== Flavobacterium johnsoniae rplA (Large ribosomal subunit protein uL1) ==

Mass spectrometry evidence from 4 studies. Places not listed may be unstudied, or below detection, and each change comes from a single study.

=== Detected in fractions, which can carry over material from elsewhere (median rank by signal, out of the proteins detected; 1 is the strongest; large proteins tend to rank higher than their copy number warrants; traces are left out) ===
cultured cells, 70S ribosomes | #1 of 81 (1 study)
cultured cells, 50S ribosomal subunits | #1 of 80 (1 study)
cultured cells, membranes | #92 of 1700 (2 studies, 34 to 150)
cultured cells, soluble fraction | #180 of 2400 (1 study)
cultured cells, outer membrane | #190 of 1800 (1 study)